## PP_0711 (Hydrolase, isochorismatase family) in Pseudomonas putida

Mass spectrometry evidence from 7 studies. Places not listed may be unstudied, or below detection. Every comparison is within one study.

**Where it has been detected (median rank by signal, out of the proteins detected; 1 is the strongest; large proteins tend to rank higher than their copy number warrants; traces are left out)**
- cultured cells; rank 700 of 1800 (6 studies, 340 to 1200)

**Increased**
- fleQ deletion vs parent strain [engineered Pseudomonas putida KT2440 strain 2162 cells]: 2.5-fold (n=4)
- acetate vs glucose as carbon source [Pseudomonas putida KT2440 wild-type strain cultures]: 7-fold (n=3)
- evolved strain LSM1 vs parental strain JE3692, both in high sugar mixture medium [cells of engineered Pseudomonas putida KT2440 strains]: 19-fold (n=4)
- 24 h vs 8 h in deepwell plates [Pseudomonas putida KT2440 engineered strain 2595]: 2.2-fold (n=3)
- 24 h vs 8 h in tubes [Pseudomonas putida KT2440 engineered strain 2595]: 1.8-fold (n=3)
- 48 h vs 8 h in tubes [Pseudomonas putida KT2440 engineered strain 2595]: 2.6-fold (n=3)
- CRISPRi of PP_0813, PP_0815, PP_1317 vs control strain [Pseudomonas putida KT2440 isoprenol-producing CRISPRi strains]: 5.3-fold (n=3)